Rattus norvegicus Mrtfb, Myocardin related transcription factor B

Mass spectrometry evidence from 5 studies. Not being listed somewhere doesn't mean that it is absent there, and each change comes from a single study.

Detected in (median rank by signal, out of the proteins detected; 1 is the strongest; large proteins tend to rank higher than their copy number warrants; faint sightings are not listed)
- NR8383 cells [no. 1200 of 6000 (1 study)]
- PC12 cells [no. 2700 of 3900 (1 study)]
- neurointermediate lobe of pituitary [no. 4100 of 7000 (1 study)]
- bone marrow mesenchymal stromal cells [no. 4300 of 7300 (1 study)]
- INS-1E cells [no. 5700 of 10000 (1 study)]

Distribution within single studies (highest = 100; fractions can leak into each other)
- fractions of INS-1E cells: cytoplasm 100, whole 25, nucleus 6, membranes 3

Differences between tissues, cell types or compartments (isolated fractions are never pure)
- cytoplasm vs total lysate, in Rattus norvegicus INS-1E cells: 2.8x higher (n=3)